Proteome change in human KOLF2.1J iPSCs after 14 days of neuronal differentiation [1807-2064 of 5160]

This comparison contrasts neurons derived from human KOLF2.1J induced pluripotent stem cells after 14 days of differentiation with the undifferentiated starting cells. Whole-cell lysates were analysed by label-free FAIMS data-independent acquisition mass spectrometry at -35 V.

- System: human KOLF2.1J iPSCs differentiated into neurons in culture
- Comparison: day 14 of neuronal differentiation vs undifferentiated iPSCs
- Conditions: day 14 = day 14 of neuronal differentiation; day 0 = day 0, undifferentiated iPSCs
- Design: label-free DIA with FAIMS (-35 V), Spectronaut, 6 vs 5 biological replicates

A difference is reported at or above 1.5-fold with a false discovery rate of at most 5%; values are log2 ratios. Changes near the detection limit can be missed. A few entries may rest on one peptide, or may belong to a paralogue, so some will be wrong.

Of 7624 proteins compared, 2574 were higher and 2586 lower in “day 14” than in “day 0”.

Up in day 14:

| Gene name | Protein | Log2 ratio | Replicates agreeing | q |
| --- | --- | --- | --- | --- |
| ISG20L2 | Interferon-stimulated 20 kDa exonuclease-like 2 | +2.3 | 6/6 | 0.009 |
| ATP1A3 | Sodium/potassium-transporting ATPase subunit alpha-3 | +2.3 | 6/6 | 4e-07 |
| CHN1 | N-chimaerin | +2.3 | 6/6 | 2e-10 |
| MYO18A | Unconventional myosin-XVIIIa | +2.3 | 6/6 | 7e-12 |
| RAB11FIP2 | Rab11 family-interacting protein 2 | +2.3 | 6/6 | 5e-07 |
| TERF2IP | Telomeric repeat-binding factor 2-interacting protein 1 | +2.3 | 6/6 | 2e-10 |
| PGM2L1 | Glucose 1,6-bisphosphate synthase | +2.3 | 6/6 | 5e-14 |
| CHCHD6 | MICOS complex subunit MIC25 | +2.3 | 6/6 | 7e-08 |
| RIMS2 | Regulating synaptic membrane exocytosis 2 | +2.3 | 6/6 | 6e-06 |
| RNF170 | E3 ubiquitin-protein ligase RNF170 | +2.3 | 6/6 | 7e-11 |
| MTRF1L | Peptide chain release factor 1-like, mitochondrial | +2.3 | 6/6 | 1e-07 |
| MECP2 | Methyl-CpG-binding protein 2 | +2.3 | 6/6 | 4e-11 |
| KCTD21 | BTB/POZ domain-containing protein KCTD21 | +2.3 | 4/4 | 0.0002 |
| SHANK1 | SH3 and multiple ankyrin repeat domains protein 1 | +2.3 | 6/6 | 0.03 |
| SLC30A1 | Proton-coupled zinc antiporter SLC30A1 | +2.3 | 6/6 | 1e-05 |
| DNAJC5 | DnaJ homolog subfamily C member 5 | +2.3 | 6/6 | 4e-09 |
| SNX18 | Sorting nexin-18 | +2.3 | 6/6 | 1e-12 |
| PPP1R18 | Phostensin | +2.3 | 6/6 | 2e-11 |
| SUN2 | SUN domain-containing protein 2 | +2.3 | 6/6 | 1e-06 |
| RAB8B | Ras-related protein Rab-8B | +2.3 | 6/6 | 5e-11 |
| SCG2 | Secretogranin-2 | +2.3 | 6/6 | 2e-05 |
| PCMT1 | Protein-L-isoaspartate(D-aspartate) O-methyltransferase | +2.3 | 6/6 | 3e-08 |
| OGFRL1 | Opioid growth factor receptor-like protein 1 | +2.3 | 6/6 | 1e-05 |
| MTMR3 | Phosphatidylinositol-3,5-bisphosphate 3-phosphatase MTMR3 | +2.3 | 6/6 | 6e-07 |
| BSN | Protein bassoon | +2.3 | 6/6 | 0.04 |
| LZTS1 | Leucine zipper putative tumor suppressor 1 | +2.3 | 6/6 | 4e-11 |
| ALDH2 | Aldehyde dehydrogenase, mitochondrial | +2.3 | 6/6 | 3e-13 |
| INPP5E | Phosphatidylinositol polyphosphate 5-phosphatase type IV | +2.3 | 6/6 | 0.0001 |
| OSBPL6 | Oxysterol-binding protein-related protein 6 | +2.3 | 6/6 | 3e-07 |
| UNC13B | Unc-13 homolog B | +2.3 | 6/6 | 1e-09 |
| SLC25A36 | Solute carrier family 25 member 36 | +2.3 | 6/6 | 1e-07 |
| SIAE | Sialate O-acetylesterase | +2.3 | 6/6 | 0.0004 |
| TTC28 | Tetratricopeptide repeat protein 28 | +2.3 | 6/6 | 9e-12 |
| GLRX | Glutaredoxin-1 | +2.3 | 6/6 | 1e-07 |
| RAB2A | Ras-related protein Rab-2A | +2.3 | 6/6 | 3e-12 |
| CDH2 | Cadherin-2 | +2.3 | 6/6 | 4e-11 |
| VPS13C | Intermembrane lipid transfer protein VPS13C | +2.3 | 6/6 | 2e-08 |
| SOX5 | Transcription factor SOX-5 | +2.3 | 3/3 | 0.03 |
| SLC25A20 | Mitochondrial carnitine/acylcarnitine carrier protein | +2.3 | 6/6 | 1e-06 |
| C8orf82 | UPF0598 protein C8orf82 | +2.3 | 6/6 | 6e-11 |
| ACADS | Short-chain specific acyl-CoA dehydrogenase, mitochondrial | +2.3 | 6/6 | 7e-09 |
| CCDC127 | Coiled-coil domain-containing protein 127 | +2.3 | 6/6 | 1e-06 |
| C2CD2L | Phospholipid transfer protein C2CD2L | +2.3 | 6/6 | 0.03 |
| SLC25A24 | Mitochondrial adenyl nucleotide antiporter SLC25A24 | +2.3 | 6/6 | 2e-12 |
| BCS1L | Mitochondrial chaperone BCS1 | +2.3 | 6/6 | 3e-11 |
| TTC9B | Tetratricopeptide repeat protein 9B | +2.2 | 6/6 | 9e-05 |
| TGFBRAP1 | Transforming growth factor-beta receptor-associated protein 1 | +2.2 | 6/6 | 5e-10 |
| PFN2 | Profilin-2 | +2.2 | 6/6 | 1e-09 |
| ATP9A | Probable phospholipid-transporting ATPase IIA | +2.2 | 6/6 | 0.007 |
| ANKRD50 | Ankyrin repeat domain-containing protein 50 | +2.2 | 6/6 | 8e-05 |
| SV2A | Synaptic vesicle glycoprotein 2A | +2.2 | 6/6 | 5e-06 |
| CBX4 | E3 SUMO-protein ligase CBX4 | +2.2 | 6/6 | 2e-05 |
| SLU7 | Pre-mRNA-splicing factor SLU7 | +2.2 | 6/6 | 0.0001 |
| GPHN | Gephyrin | +2.2 | 6/6 | 2e-10 |
| ACP2 | Lysosomal acid phosphatase | +2.2 | 6/6 | 8e-13 |
| FYN | Tyrosine-protein kinase Fyn | +2.2 | 6/6 | 4e-09 |
| NAGK | N-acetyl-D-glucosamine kinase | +2.2 | 6/6 | 4e-13 |
| PGLS | 6-phosphogluconolactonase | +2.2 | 6/6 | 1e-07 |
| H3BN98 | 40S ribosomal protein S15a | +2.2 | 6/6 | 0.02 |
| CLASP2 | Cytoplasmic linker associated protein 2 | +2.2 | 6/6 | 5e-12 |
| MCF2L | Guanine nucleotide exchange factor DBS | +2.2 | 6/6 | 6e-07 |
| CBFB | Core-binding factor subunit beta | +2.2 | 6/6 | 1e-11 |
| PTPRF | Receptor-type tyrosine-protein phosphatase F | +2.2 | 6/6 | 3e-13 |
| RLIM | E3 ubiquitin-protein ligase RLIM | +2.2 | 6/6 | 3e-06 |
| NOVA2 | RNA-binding protein Nova-2 | +2.2 | 6/6 | 9e-06 |
| DST | Dystonin | +2.2 | 6/6 | 1e-09 |
| CAMSAP2 | Calmodulin-regulated spectrin-associated protein 2 | +2.2 | 6/6 | 6e-11 |
| ATP6V0C | V-type proton ATPase proteolipid subunit | +2.2 | 6/6 | 9e-06 |
| KPNA5 | Importin subunit alpha-6 | +2.2 | 6/6 | 0.001 |
| TMLHE | Trimethyllysine dioxygenase, mitochondrial | +2.2 | 6/6 | 3e-09 |
| MTFR1L | Mitochondrial fission regulator 1-like | +2.2 | 6/6 | 2e-10 |
| SERINC3 | Serine incorporator 3 | +2.2 | 6/6 | 5e-08 |
| PRKCG | Protein kinase C gamma type | +2.2 | 5/5 | 6e-06 |
| FNDC7 | Fibronectin type III domain-containing protein 7 | +2.2 | 4/4 | 0.002 |
| LNPEP | Leucyl-cystinyl aminopeptidase | +2.2 | 6/6 | 2e-06 |
| DIAPH3 | Protein diaphanous homolog 3 | +2.2 | 6/6 | 2e-11 |
| DAAM1 | Disheveled-associated activator of morphogenesis 1 | +2.2 | 6/6 | 6e-10 |
| GPC1 | Glypican-1 | +2.2 | 6/6 | 5e-12 |
| LRRTM4 | Leucine-rich repeat transmembrane neuronal protein 4 | +2.2 | 6/6 | 0.0002 |
| BPNT1 | 3'(2'),5'-bisphosphate nucleotidase 1 | +2.2 | 6/6 | 8e-10 |
| PLCH2 | 1-phosphatidylinositol 4,5-bisphosphate phosphodiesterase eta-2 | +2.2 | 5/5 | 0.0006 |
| ALK | ALK tyrosine kinase receptor | +2.2 | 6/6 | 4e-06 |
| STX7 | Syntaxin-7 | +2.2 | 6/6 | 2e-09 |
| ARHGEF10L | Rho guanine nucleotide exchange factor 10-like protein | +2.2 | 6/6 | 5e-10 |
| MON1A | Vacuolar fusion protein MON1 homolog A | +2.2 | 6/6 | 1e-07 |
| JAG1 | Protein jagged-1 | +2.2 | 2/2 | 0.0001 |
| ACVR1B | Activin receptor type-1B | +2.2 | 6/6 | 5e-06 |
| IMPA1 | Inositol monophosphatase 1 | +2.2 | 6/6 | 6e-13 |
| TUBB | Tubulin beta chain | +2.2 | 6/6 | 3e-08 |
| TMEM120B | Transmembrane protein 120B | +2.2 | 6/6 | 3e-07 |
| DCTN4 | Dynactin subunit 4 | +2.2 | 6/6 | 4e-12 |
| ACTB | Actin, cytoplasmic 1 | +2.2 | 6/6 | 2e-07 |
| DOCK5 | Dedicator of cytokinesis protein 5 | +2.2 | 3/3 | 0.0002 |
| RABL2B | Rab-like protein 2B | +2.2 | 6/6 | 1e-06 |
| YKT6 | Synaptobrevin homolog YKT6 | +2.2 | 6/6 | 3e-12 |
| LINGO1 | Leucine-rich repeat and immunoglobulin-like domain-containing nogo receptor-interacting protein 1 | +2.2 | 6/6 | 2e-10 |
| TULP4 | Tubby-related protein 4 | +2.2 | 6/6 | 0.04 |
| NIPSNAP3B | Protein NipSnap homolog 3B | +2.2 | 6/6 | 2e-06 |
| SGTB | Small glutamine-rich tetratricopeptide repeat-containing protein beta | +2.2 | 6/6 | 2e-05 |
| CEP85 | Centrosomal protein of 85 kDa | +2.2 | 6/6 | 5e-06 |
| SHOC2 | Leucine-rich repeat protein SHOC-2 | +2.2 | 6/6 | 1e-11 |
| DMD | Dystrophin | +2.2 | 6/6 | 0.0005 |
| NGFR | Tumor necrosis factor receptor superfamily member 16 | +2.1 | 6/6 | 3e-05 |
| PTMS | Parathymosin | +2.1 | 2/2 | 0.0009 |
| GATM | Glycine amidinotransferase, mitochondrial | +2.1 | 6/6 | 6e-08 |
| TBC1D10B | TBC1 domain family member 10B | +2.1 | 6/6 | 8e-11 |
| LANCL1 | Glutathione S-transferase LANCL1 | +2.1 | 6/6 | 9e-11 |
| ADARB1 | Double-stranded RNA-specific editase 1 | +2.1 | 6/6 | 1e-05 |
| GBA2 | Non-lysosomal glucosylceramidase | +2.1 | 6/6 | 6e-09 |
| ZNF624 | Zinc finger protein 624 | +2.1 | 5/5 | 3e-06 |
| CALB1 | Calbindin | +2.1 | 6/6 | 4e-08 |
| BTN2A1 | Butyrophilin subfamily 2 member A1 | +2.1 | 6/6 | 5e-07 |
| ALAD | Delta-aminolevulinic acid dehydratase | +2.1 | 6/6 | 1e-08 |
| DLG3 | Disks large homolog 3 | +2.1 | 6/6 | 2e-12 |
| ATP6V1E1 | V-type proton ATPase subunit E 1 | +2.1 | 6/6 | 5e-09 |
| RALB | Ras-related protein Ral-B | +2.1 | 6/6 | 8e-13 |
| IDH3A | Isocitrate dehydrogenase [NAD] subunit alpha, mitochondrial | +2.1 | 6/6 | 7e-06 |
| PIP4K2B | Phosphatidylinositol 5-phosphate 4-kinase type-2 beta | +2.1 | 6/6 | 5e-13 |
| MYADM | Myeloid-associated differentiation marker | +2.1 | 6/6 | 4e-06 |
| SDK1 | Protein sidekick-1 | +2.1 | 6/6 | 6e-06 |
| PYGB | Glycogen phosphorylase, brain form | +2.1 | 6/6 | 2e-09 |
| DNM3 | Dynamin-3 | +2.1 | 6/6 | 5e-12 |
| UNC5B | Netrin receptor UNC5B | +2.1 | 6/6 | 4e-08 |
| ZNF70 | Zinc finger protein 70 | +2.1 | 6/6 | 4e-05 |
| PPTC7 | Protein phosphatase PTC7 homolog | +2.1 | 6/6 | 1e-06 |
| HKDC1 | Hexokinase HKDC1 | +2.1 | 6/6 | 6e-09 |
| TRPM4 | Transient receptor potential cation channel subfamily M member 4 | +2.1 | 6/6 | 0.0002 |
| RAB1B | Ras-related protein Rab-1B | +2.1 | 6/6 | 0.001 |
| ST7 | Suppression of tumorigenicity 7 | +2.1 | 6/6 | 6e-07 |

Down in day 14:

| Symbol | Protein | Log2 ratio | Replicates agreeing | q |
| --- | --- | --- | --- | --- |
| RPL15 | Large ribosomal subunit protein eL15 | -1.9 | 6/6 | 0.0002 |
| QTRT2 | Queuine tRNA-ribosyltransferase accessory subunit 2 | -1.9 | 6/6 | 4e-07 |
| PLOD3 | Multifunctional procollagen lysine hydroxylase and glycosyltransferase LH3 | -1.9 | 6/6 | 1e-07 |
| RPL3L | Ribosomal protein uL3-like | -1.9 | 6/6 | 3e-09 |
| AGPAT5 | 1-acyl-sn-glycerol-3-phosphate acyltransferase epsilon | -1.9 | 6/6 | 2e-08 |
| PDE10A | cAMP and cAMP-inhibited cGMP 3',5'-cyclic phosphodiesterase 10A | -1.9 | 6/6 | 2e-05 |
| RFC3 | Replication factor C subunit 3 | -1.9 | 6/6 | 6e-11 |
| VWDE | von Willebrand factor D and EGF domains | -1.9 | 6/6 | 2e-05 |
| PIK3C2A | Phosphatidylinositol 4-phosphate 3-kinase C2 domain-containing subunit alpha | -1.9 | 6/6 | 1e-09 |
| TPM1 | Tropomyosin alpha-1 chain | -1.9 | 6/6 | 4e-07 |
| THUMPD3 | tRNA (guanine(6)-N(2))-methyltransferase THUMP3 | -1.9 | 6/6 | 2e-10 |
| TCF12 | Transcription factor 12 | -1.9 | 6/6 | 8e-08 |
| RPLP2 | Large ribosomal subunit protein P2 | -1.9 | 6/6 | 2e-06 |
| TFB2M | Dimethyladenosine transferase 2, mitochondrial | -1.9 | 6/6 | 2e-07 |
| LRPAP1 | Alpha-2-macroglobulin receptor-associated protein | -1.9 | 6/6 | 3e-05 |
| ZNF507 | Zinc finger protein 507 | -1.9 | 3/3 | 7e-05 |
| ERRFI1 | ERBB receptor feedback inhibitor 1 | -1.9 | 2/2 | 0.006 |
| ZNF646 | Zinc finger protein 646 | -1.9 | 5/5 | 1e-05 |
| METAP2 | Methionine aminopeptidase 2 | -1.9 | 6/6 | 1e-09 |
| BOP1 | Ribosome biogenesis protein BOP1 | -1.9 | 6/6 | 7e-11 |
| TNIK | TRAF2 and NCK-interacting protein kinase | -1.9 | 6/6 | 3e-12 |
| RIPK1 | Receptor-interacting serine/threonine-protein kinase 1 | -1.9 | 6/6 | 7e-09 |
| IRF2BPL | Probable E3 ubiquitin-protein ligase IRF2BPL | -1.9 | 6/6 | 2e-11 |
| ELF2 | ETS-related transcription factor Elf-2 | -1.8 | 4/4 | 0.003 |
| ELP1 | Elongator complex protein 1 | -1.8 | 6/6 | 3e-09 |
| NAT10 | RNA cytidine acetyltransferase | -1.8 | 6/6 | 2e-10 |
| PPIF | Peptidyl-prolyl cis-trans isomerase F, mitochondrial | -1.8 | 6/6 | 2e-08 |
| BLOC1S6 | Biogenesis of lysosome-related organelles complex 1 subunit 6 | -1.8 | 2/2 | 0.01 |
| RHOG | Rho-related GTP-binding protein RhoG | -1.8 | 6/6 | 1e-07 |
| UTP4 | U3 small nucleolar RNA-associated protein 4 homolog | -1.8 | 6/6 | 7e-09 |
| PHLDB2 | Pleckstrin homology-like domain family B member 2 | -1.8 | 3/3 | 7e-05 |
| NOC3L | Nucleolar complex protein 3 homolog | -1.8 | 6/6 | 3e-08 |
| CDC73 | Parafibromin | -1.8 | 6/6 | 1e-11 |
| ARG1 | Arginase-1 | -1.8 | 4/4 | 0.001 |
| SET | Protein SET | -1.8 | 6/6 | 9e-05 |
| DDX31 |  | -1.8 | 6/6 | 4e-09 |
| CDKAL1 | Threonylcarbamoyladenosine tRNA methylthiotransferase | -1.8 | 6/6 | 1e-10 |
| POLR2G | DNA-directed RNA polymerase II subunit RPB7 | -1.8 | 6/6 | 2e-08 |
| SERBP1 | SERPINE1 mRNA-binding protein 1 | -1.8 | 6/6 | 4e-11 |
| BMS1 | Ribosome biogenesis protein BMS1 homolog | -1.8 | 6/6 | 2e-08 |
| CHMP4A | Charged multivesicular body protein 4a | -1.8 | 6/6 | 0.0001 |
| IDS | Iduronate 2-sulfatase | -1.8 | 6/6 | 3e-09 |
| RPS18 | Small ribosomal subunit protein uS13 | -1.8 | 6/6 | 4e-05 |
| PUS3 | tRNA pseudouridine(38/39) synthase | -1.8 | 2/2 | 2e-05 |
| RIOX1 | Ribosomal oxygenase 1 | -1.8 | 6/6 | 1e-09 |
| AATF | Protein AATF | -1.8 | 6/6 | 5e-11 |
| TIMP3 | Metalloproteinase inhibitor 3 | -1.8 | 4/4 | 9e-05 |
| NOL10 | Nucleolar protein 10 | -1.8 | 6/6 | 3e-09 |
| TBL3 | Transducin beta-like protein 3 | -1.8 | 6/6 | 2e-10 |
| RBM28 | RNA-binding protein 28 | -1.8 | 6/6 | 4e-10 |
| GLMN | Glomulin | -1.8 | 6/6 | 1e-07 |
| NOM1 | Nucleolar MIF4G domain-containing protein 1 | -1.8 | 6/6 | 8e-07 |
| C11orf98 | Uncharacterized protein C11orf98 | -1.8 | 6/6 | 2e-09 |
| SLX4IP | Protein SLX4IP | -1.8 | 3/3 | 0.0003 |
| TRAPPC2L | Trafficking protein particle complex subunit 2-like protein | -1.8 | 6/6 | 9e-06 |
| EDRF1 | Erythroid differentiation-related factor 1 | -1.8 | 6/6 | 2e-06 |
| PIAS3 | E3 SUMO-protein ligase PIAS3 | -1.8 | 6/6 | 9e-06 |
| ABCF2 | ATP-binding cassette sub-family F member 2 | -1.8 | 6/6 | 3e-09 |
| DDX28 | Probable ATP-dependent RNA helicase DDX28 | -1.8 | 6/6 | 6e-10 |
| DMAC1 | Distal membrane-arm assembly complex protein 1 | -1.8 | 6/6 | 1e-08 |
| EOGT | EGF domain-specific O-linked N-acetylglucosamine transferase | -1.8 | 4/4 | 0.0003 |
| CREBBP | CREB-binding protein | -1.8 | 6/6 | 5e-11 |
| RBBP7 | Histone-binding protein RBBP7 | -1.8 | 6/6 | 3e-09 |
| FUBP3 | Far upstream element-binding protein 3 | -1.8 | 6/6 | 1e-09 |
| R3HDM4 | R3H domain-containing protein 4 | -1.8 | 5/5 | 1e-07 |
| UBE2E1 | Ubiquitin-conjugating enzyme E2 E1 | -1.8 | 6/6 | 2e-11 |
| FASTKD3 | FAST kinase domain-containing protein 3, mitochondrial | -1.8 | 6/6 | 1e-05 |
| TSEN2 | tRNA-splicing endonuclease subunit Sen2 | -1.8 | 6/6 | 3e-07 |
| RRP7A | Ribosomal RNA-processing protein 7 homolog A | -1.8 | 6/6 | 1e-07 |
| GTPBP8 | GTP-binding protein 8 | -1.8 | 2/2 | 0.0004 |
| ROR1 | Inactive tyrosine-protein kinase transmembrane receptor ROR1 | -1.8 | 6/6 | 2e-08 |
| ZBTB43 | Zinc finger and BTB domain-containing protein 43 | -1.8 | 2/2 | 0.0004 |
| GPRASP3 | G protein-coupled receptor associated sorting protein 3 | -1.8 | 5/5 | 5e-07 |
| RPL23A | Large ribosomal subunit protein uL23 | -1.8 | 6/6 | 2e-06 |
| CDK6 | Cyclin-dependent kinase 6 | -1.8 | 6/6 | 2e-07 |
| ZNF347 | Zinc finger protein 347 | -1.8 | 3/3 | 4e-07 |
| EBNA1BP2 | Probable rRNA-processing protein EBP2 | -1.8 | 6/6 | 3e-09 |
| ZBTB3 | Zinc finger and BTB domain-containing protein 3 | -1.8 | 3/3 | 0.0003 |
| RSL1D1 | Ribosomal L1 domain-containing protein 1 | -1.8 | 6/6 | 4e-11 |
| ATL3 | Atlastin-3 | -1.8 | 6/6 | 3e-06 |
| DDX51 | ATP-dependent RNA helicase DDX51 | -1.8 | 6/6 | 7e-10 |
| UTP20 | Small subunit processome component 20 homolog | -1.8 | 6/6 | 4e-08 |
| CWF19L2 | CWF19-like protein 2 | -1.8 | 5/6 | 0.05 |
| CLINT1 | Clathrin interactor 1 | -1.8 | 6/6 | 2e-08 |
| UTP23 | rRNA-processing protein UTP23 homolog | -1.8 | 6/6 | 3e-09 |
| RPS19 | Small ribosomal subunit protein eS19 | -1.8 | 6/6 | 1e-08 |
| RAD21 | Double-strand-break repair protein rad21 homolog | -1.8 | 6/6 | 1e-09 |
| DRG1 | Developmentally-regulated GTP-binding protein 1 | -1.8 | 6/6 | 2e-12 |
| NHP2 | H/ACA ribonucleoprotein complex subunit 2 | -1.8 | 6/6 | 9e-07 |
| ASB6 | Ankyrin repeat and SOCS box protein 6 | -1.8 | 4/4 | 1e-06 |
| ATG2A | Autophagy-related protein 2 homolog A | -1.8 | 5/5 | 6e-05 |
| RPL28 | Large ribosomal subunit protein eL28 | -1.8 | 5/6 | 0.01 |
| POLR1A | DNA-directed RNA polymerase I subunit RPA1 | -1.8 | 6/6 | 4e-10 |
| ATIC | Bifunctional purine biosynthesis protein ATIC | -1.8 | 6/6 | 4e-11 |
| LEMD3 | Inner nuclear membrane protein Man1 | -1.8 | 6/6 | 6e-11 |
| TMEM165 | Putative divalent cation/proton antiporter TMEM165 | -1.8 | 6/6 | 9e-07 |
| DRAXIN | Draxin | -1.8 | 5/5 | 6e-05 |
| SPATS2L | SPATS2-like protein | -1.8 | 6/6 | 7e-11 |
| CA2 | Carbonic anhydrase 2 | -1.8 | 6/6 | 1e-06 |
| DNTTIP2 | Deoxynucleotidyltransferase terminal-interacting protein 2 | -1.8 | 6/6 | 4e-11 |
| QSER1 | Glutamine and serine rich 1 | -1.8 | 6/6 | 1e-10 |
| PUS1 | Pseudouridylate synthase 1 homolog | -1.8 | 6/6 | 3e-07 |
| POLR1E | DNA-directed RNA polymerase I subunit RPA49 | -1.8 | 6/6 | 6e-06 |
| GNL3L | Guanine nucleotide-binding protein-like 3-like protein | -1.7 | 6/6 | 1e-09 |
| POLR1H | DNA-directed RNA polymerase I subunit RPA12 | -1.7 | 6/6 | 2e-06 |
| GTF2H1 | General transcription factor IIH subunit 1 | -1.7 | 5/5 | 3e-05 |
| RPL23 | Large ribosomal subunit protein uL14 | -1.7 | 6/6 | 6e-08 |
| SLC25A19 | Mitochondrial thiamine pyrophosphate carrier | -1.7 | 2/2 | 0.003 |
| EIF3I | Eukaryotic translation initiation factor 3 subunit I | -1.7 | 6/6 | 2e-11 |
| TBP | TATA-box-binding protein | -1.7 | 6/6 | 0.0003 |
| NUDT1 | Oxidized purine nucleoside triphosphate hydrolase | -1.7 | 6/6 | 4e-09 |
| SNRPB2 | U2 small nuclear ribonucleoprotein B'' | -1.7 | 6/6 | 9e-05 |
| HMGA1 | High mobility group protein HMG-I/HMG-Y | -1.7 | 6/6 | 6e-11 |
| METTL18 | Histidine protein methyltransferase 1 homolog | -1.7 | 3/3 | 2e-06 |
| IMPDH2 | Inosine-5'-monophosphate dehydrogenase 2 | -1.7 | 6/6 | 8e-10 |
| GALM | Galactose mutarotase | -1.7 | 6/6 | 3e-06 |
| C16orf87 | UPF0547 protein C16orf87 | -1.7 | 6/6 | 3e-08 |
| TRIM28 | Transcription intermediary factor 1-beta | -1.7 | 6/6 | 3e-11 |
| TRIM9 | E3 ubiquitin-protein ligase TRIM9 | -1.7 | 6/6 | 6e-05 |
| KIFBP | KIF-binding protein | -1.7 | 6/6 | 1e-07 |
| WDR4 | tRNA (guanine-N(7)-)-methyltransferase non-catalytic subunit WDR4 | -1.7 | 5/5 | 0.0001 |
| NSMCE3 | Non-structural maintenance of chromosomes element 3 homolog | -1.7 | 5/5 | 0.003 |
| UTP25 | U3 small nucleolar RNA-associated protein 25 homolog | -1.7 | 6/6 | 7e-07 |
| SCAND3 | SCAN domain-containing protein 3 | -1.7 | 6/6 | 0.0001 |
| CKAP2 | Cytoskeleton-associated protein 2 | -1.7 | 6/6 | 4e-06 |
| SEC24D | Protein transport protein Sec24D | -1.7 | 6/6 | 2e-06 |
| RPL10A | Large ribosomal subunit protein uL1 | -1.7 | 6/6 | 8e-08 |
| UQCRH | Cytochrome b-c1 complex subunit 6, mitochondrial | -1.7 | 2/2 | 0.04 |
| DDX56 | Probable ATP-dependent RNA helicase DDX56 | -1.7 | 6/6 | 4e-10 |